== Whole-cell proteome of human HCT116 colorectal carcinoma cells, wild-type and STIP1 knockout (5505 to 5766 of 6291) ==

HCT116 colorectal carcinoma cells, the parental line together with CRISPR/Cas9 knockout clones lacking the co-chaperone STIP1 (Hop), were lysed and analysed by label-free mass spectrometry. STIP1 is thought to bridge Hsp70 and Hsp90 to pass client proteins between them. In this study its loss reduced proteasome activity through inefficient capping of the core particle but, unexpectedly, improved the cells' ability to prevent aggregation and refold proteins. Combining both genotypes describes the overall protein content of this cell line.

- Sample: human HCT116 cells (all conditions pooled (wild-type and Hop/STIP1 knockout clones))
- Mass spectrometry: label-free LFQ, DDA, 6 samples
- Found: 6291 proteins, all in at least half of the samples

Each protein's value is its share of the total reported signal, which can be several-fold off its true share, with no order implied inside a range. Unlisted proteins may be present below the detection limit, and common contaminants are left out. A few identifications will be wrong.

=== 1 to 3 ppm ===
Mitochondrial potassium channel ATP-binding subunit (ABCB8); Tyrosine-protein kinase ABL2 (ABL2); tRNA-specific adenosine deaminase 2 (ADAT2); Probable inactive tRNA-specific adenosine deaminase-like protein 3 (ADAT3); Adhesion G-protein coupled receptor G1 (ADGRG1); Transcription factor Gibbin (AHDC1); A-kinase anchor protein 10, mitochondrial (AKAP10); S-adenosylmethionine decarboxylase proenzyme (AMD1); Ankyrin repeat domain-containing protein 39 (ANKRD39).
Adenomatous polyposis coli protein (APC); DNA dC->dU-editing enzyme APOBEC-3B (APOBEC3B/APOBEC3A); Serine/threonine-protein kinase A-Raf (ARAF); Brefeldin A-inhibited guanine nucleotide-exchange protein 1 (ARFGEF1); Rho GTPase-activating protein 10 (ARHGAP10); Rho GTPase-activating protein 32 (ARHGAP32); AT-rich interactive domain-containing protein 1B (ARID1B); ADP-ribosylation factor-like protein 6-interacting protein 6 (ARL6IP6); Armadillo-like helical domain-containing protein 3 (ARMH3).
Ankyrin repeat and SOCS box protein 6 (ASB6); Polycomb group protein ASXL1 (ASXL1); Phospholipid-transporting ATPase IF (ATP11B); Attractin (ATRN); Aurora kinase A (AURKA); Cell death regulator Aven (AVEN); Bcl-2-like protein 12 (BCL2L12); BEN domain-containing protein 3 (BEND3); Bridge-like lipid transfer protein family member 3B (BLTP3B).
Breast cancer type 1 susceptibility protein (BRCA1); Uncharacterized protein C14orf119 (C14orf119); Carbonic anhydrase 13 (CA13); Calcium homeostasis modulator protein 2 (CALHM2); CASP8-associated protein 2 (CASP8AP2); Caveolin-2 (CAV2); Coiled-coil domain-containing protein 117 (CCDC117); Coiled-coil domain-containing protein 71L (CCDC71L); Cyclin-D1-binding protein 1 (CCNDBP1).
Cdc42 effector protein 2 (CDC42EP2); Cdc42 effector protein 3 (CDC42EP3); Cell division cycle 7-related protein kinase (CDC7); Cerebellar degeneration-related protein 2-like (CDR2L); Cadherin EGF LAG seven-pass G-type receptor 2 (CELSR2); H(+)/Cl(-) exchange transporter 3 (CLCN3); Dual specificity protein kinase CLK4 (CLK4); Cardiomyopathy-associated protein 5 (CMYA5); Cordon-bleu protein-like 1 (COBLL1).
Collagen alpha-1(XVIII) chain (COL18A1); Protein crumbs homolog 3 (CRB3); CREB-regulated transcription coactivator 3 (CRTC3); Very large A-kinase anchor protein (CRYBG3); Lambda-crystallin homolog (CRYL1); Casein kinase I isoform gamma-2 (CSNK1G2); Cytohesin-2 (CYTH2); DDB1- and CUL4-associated factor 10 (DCAF10); DENN domain-containing protein 5B (DENND5B).
Diacylglycerol kinase zeta (DGKZ); Dematin (DMTN); DnaJ homolog subfamily C member 16 (DNAJC16); DNA (cytosine-5)-methyltransferase 3B (DNMT3B); Diphthine methyltransferase (DPH7); Dystrobrevin beta (DTNB/DTNA); E2F-associated phosphoprotein (EAPP); ER degradation-enhancing alpha-mannosidase-like protein 3 (EDEM3); Epidermal growth factor-like protein 7 (EGFL7).
Elongator complex protein 6 (ELP6); ER membrane protein complex subunit 4 (EMC4); Histone acetyltransferase p300 (EP300); Mammalian ependymin-related protein 1 (EPDR1); ERC protein 2 (ERC2); Exocyst complex component 6 (EXOC6); 40-kDa huntingtin-associated protein (F8A1); Fanconi anemia group G protein (FANCG); FERM, ARHGEF and pleckstrin domain-containing protein 2 (FARP2).
F-box/LRR-repeat protein 15 (FBXL15); Ferredoxin-2, mitochondrial (FDX2); FGFR1 oncogene partner 2 (FGFR1OP2); Four and a half LIM domains protein 1 (FHL1); Peptidyl-prolyl cis-trans isomerase FKBP14 (FKBP14); Protein FRA10AC1 (FRA10AC1); Lysophospholipase D GDPD1 (GDPD1); Beta-galactosidase-1-like protein 2 (GLB1L2); Golgi integral membrane protein 4 (GOLIM4).
Glycerol-3-phosphate acyltransferase 4 (GPAT4); Vasculin (GPBP1); Golgi pH regulator B (GPR89B/GPR89A); General transcription factor IIH subunit 3 (GTF2H3); HAUS augmin-like complex subunit 2 (HAUS2); Histone deacetylase 4 (HDAC4); BLOC-2 complex member HPS3 (HPS3); Iron-sulfur cluster co-chaperone protein HscB (HSCB); Hyccin (HYCC1).
Insulin-like growth factor 1 receptor (IGF1R); Insulin receptor (INSR); Interferon regulatory factor 2 (IRF2); Interferon regulatory factor 9 (IRF9); KAT8 regulatory NSL complex subunit 2 (KANSL2); Intermediate conductance calcium-activated potassium channel protein 4 (KCNN4); Keratinocyte-associated transmembrane protein 2 (KCT2); BTB/POZ domain-containing protein KCTD14 (KCTD14); BTB/POZ domain-containing protein KCTD3 (KCTD3).
Sickle tail protein homolog (KIAA1217); Kinesin-like protein KIF13A (KIF13A); Kinesin-associated protein 3 (KIFAP3); Krueppel-like factor 5 (KLF5); Kelch-like protein 36 (KLHL36); Kelch-like protein 8 (KLHL8); N-lysine methyltransferase KMT5A (KMT5A); Kinetochore-associated protein 1 (KNTC1); Laminin subunit alpha-5 (LAMA5).
DNA ligase 4 (LIG4); Hormone-sensitive lipase (LIPE); Latent-transforming growth factor beta-binding protein 3 (LTBP3); Mastermind-like protein 1 (MAML1); Mannosyl-oligosaccharide 1,2-alpha-mannosidase IB (MAN1A2); Glycoprotein endo-alpha-1,2-mannosidase (MANEA); Mitogen-activated protein kinase 12 (MAPK12); Maternal embryonic leucine zipper kinase (MELK); Ribosome assembly protein METTL17, mitochondrial (METTL17).
E3 ubiquitin-protein ligase MIB1 (MIB1); MICAL-like protein 1 (MICALL1); E3 ubiquitin-protein ligase Midline-1 (MID1); Misshapen-like kinase 1 (MINK1); Carbohydrate-responsive element-binding protein (MLXIPL); 55 kDa erythrocyte membrane protein (MPP1); Metastasis-associated protein MTA3 (MTA3); Microtubule cross-linking factor 2 (MTCL2); Mitochondrial ribosome-associated GTPase 2 (MTG2).
Phosphatidylinositol-3,5-bisphosphate 3-phosphatase MTMR14 (MTMR14); Phosphatidylinositol-3,5-bisphosphate 3-phosphatase MTMR6 (MTMR6); Methionine synthase (MTR); N-acylethanolamine-hydrolyzing acid amidase (NAAA); Arginine-hydroxylase NDUFAF5, mitochondrial (NDUFAF5); NADH dehydrogenase [ubiquinone] 1 beta subcomplex subunit 2, mitochondrial (NDUFB2); Neuralized-like protein 4 (NEURL4); Merlin (NF2); Nuclear factor of activated T-cells, cytoplasmic 2 (NFATC2).
NF-kappa-B inhibitor epsilon (NFKBIE); Protein Niban 1 (NIBAN1); Nocturnin (NOCT); RNA-binding protein Nova-2 (NOVA2); Probable aminopeptidase NPEPL1 (NPEPL1); Neuropeptide W (NPW); Kinetochore-associated protein NSL1 homolog (NSL1); FMR1-interacting protein NUFIP1 (NUFIP1); NTF2-related export protein 1 (NXT1).
ORC ubiquitin ligase 1 (OBI1); ATPase PAAT (PAAT); Serine/threonine-protein kinase PAK 6 (PAK6); Poly(A) polymerase gamma (PAPOLG); [Pyruvate dehydrogenase (acetyl-transferring)] kinase isozyme 2, mitochondrial (PDK2); PHD finger protein 20-like protein 1 (PHF20L1); PHD finger protein 21A (PHF21A); Pleckstrin homology-like domain family A member 1 (PHLDA1); Phosphatidylinositol 4-kinase type 2-beta (PI4K2B).
E3 SUMO-protein ligase PIAS2 (PIAS2); Piezo-type mechanosensitive ion channel component 1 (PIEZO1); GPI ethanolamine phosphate transferase 3, catalytic subunit (PIGO); Pleckstrin homology domain-containing family F member 1 (PLEKHF1); Pleckstrin homology domain-containing family O member 2 (PLEKHO2); Arginine/serine-rich protein PNISR (PNISR); Probable thioesterase PNKD (PNKD); Calcium-independent phospholipase A2-gamma (PNPLA8); Centrosomal protein POC5 (POC5).
DNA polymerase subunit gamma-2 (POLG2); DNA polymerase kappa (POLK); DNA-directed RNA polymerase III subunit RPC10 (POLR3K); Protein O-linked-mannose beta-1,4-N-acetylglucosaminyltransferase 2 (POMGNT2); Protein phosphatase 1 regulatory subunit 35 (PPP1R35); Neurabin-1 (PPP1R9A); PR domain zinc finger protein 10 (PRDM10); Protein arginine N-methyltransferase 7 (PRMT7); Receptor-type tyrosine-protein phosphatase kappa (PTPRK).
tRNA pseudouridine synthase-like 1 (PUSL1); R3H and coiled-coil domain-containing protein 1 (R3HCC1); Ras-related protein Rab-20 (RAB20); Ras-related protein Rab-33B (RAB33B); Ras-related protein Rab-3B (RAB3B); Guanine nucleotide exchange factor for Rab-3A (RAB3IL1); DNA repair protein RAD51 homolog 3 (RAD51C); Helicase ARIP4 (RAD54L2); Ral GTPase-activating protein subunit beta (RALGAPB).
Ras association domain-containing protein 3 (RASSF3); Putative RNA-binding protein 15B (RBM15B); Retinol dehydrogenase 10 (RDH10); RE1-silencing transcription factor (REST); E3 ubiquitin-protein ligase rififylin (RFFL); Refilin-B (RFLNB); Raftlin (RFTN1); DNA-binding protein RFX5 (RFX5); E3 ubiquitin-protein ligase RNF13 (RNF13).
E3 ubiquitin-protein ligase RNF4 (RNF4); RNA-binding region-containing protein 3 (RNPC3); Reticulon-4 receptor (RTN4R); Protein RUFY3 (RUFY3); Runt-related transcription factor 1 (RUNX1); Store-operated calcium entry-associated regulatory factor (SARAF); Myotubularin-related protein 5 (SBF1); Vesicle-trafficking protein SEC22a (SEC22A); Protein sel-1 homolog 3 (SEL1L3).
Sentrin-specific protease 5 (SENP5); Neuronal-specific septin-3 (SEPTIN3); Serine incorporator 1 (SERINC1); Sideroflexin-2 (SFXN2); Protein Shroom3 (SHROOM3); NAD-dependent protein deacetylase sirtuin-3, mitochondrial (SIRT3); Neutral amino acid transporter A (SLC1A4); Zinc transporter SLC39A7 (SLC39A7); Small integral membrane protein 12 (SMIM12).
Sorting nexin-14 (SNX14); Son of sevenless homolog 1 (SOS1); Transcription factor Sp6 (SP6); START domain-containing protein 10 (STARD10); Nesprin-4 (SYNE4); Synaptotagmin-like protein 1 (SYTL1); TAF5-like RNA polymerase II p300/CBP-associated factor-associated factor 65 kDa subunit 5L (TAF5L); Transgelin (TAGLN); Serine/threonine-protein kinase TAO2 (TAOK2).
RISC-loading complex subunit TARBP2 (TARBP2); Tax1-binding protein 1 (TAX1BP1); TBC1 domain family member 2B (TBC1D2B); F-box-like/WD repeat-containing protein TBL1X (TBL1X/TBL1Y); TATA-box-binding protein (TBP/TBPL2); Tectonic-3 (TCTN3); Tudor and KH domain-containing protein (TDRKH); Testis-expressed protein 2 (TEX2); Homeobox protein TGIF1 (TGIF1).
Transmembrane protein 106B (TMEM106B); Proton-transporting V-type ATPase complex assembly regulator TMEM9 (TMEM9); Tumor necrosis factor receptor superfamily member 18 (TNFRSF18); Trinucleotide repeat-containing gene 6C protein (TNRC6C); Trafficking protein particle complex subunit 10 (TRAPPC10); Trafficking protein particle complex subunit 13 (TRAPPC13); Three-prime repair exonuclease 1 (TREX1); Tripartite motif-containing protein 16 (TRIM16); Tetraspanin-9 (TSPAN9).
Tetratricopeptide repeat protein 8 (TTC8); Transcription termination factor 1 (TTF1); Terminal uridylyltransferase 4 (TUT4); tRNA wybutosine-synthesizing protein 3 homolog (TYW3); UbiA prenyltransferase domain-containing protein 1 (UBIAD1); Ubinuclein-2 (UBN2); UBX domain-containing protein 8 (UBXN8); Ubiquitin-conjugating enzyme E2 variant 3 (UEVLD); E3 ubiquitin-protein ligase UHRF2 (UHRF2).
UL16-binding protein 3 (ULBP3); Protein unc-119 homolog A (UNC119); Protein unc-93 homolog B1 (UNC93B1); Ubiquitin carboxyl-terminal hydrolase 32 (USP32); Vam6/Vps39-like protein (VPS39); Putative WAS protein family homolog 3 (WASH3P/WASH2P/WASHC1); WD repeat and coiled-coil-containing protein (WDCP); WD repeat-containing protein 13 (WDR13); WD repeat-containing protein 41 (WDR41).
Zinc finger and BTB domain-containing protein 40 (ZBTB40); Zinc finger CCHC domain-containing protein 17 (ZCCHC17); Zinc finger MYM-type protein 1 (ZMYM1); Zinc finger protein 121 (ZNF121); Zinc finger protein 16 (ZNF16); Zinc finger protein 264 (ZNF264); Zinc finger protein 385B (ZNF385B); Zinc finger protein 511 (ZNF511); Protein zyg-11 homolog B (ZYG11B).
ZZ-type zinc finger-containing protein 3 (ZZZ3).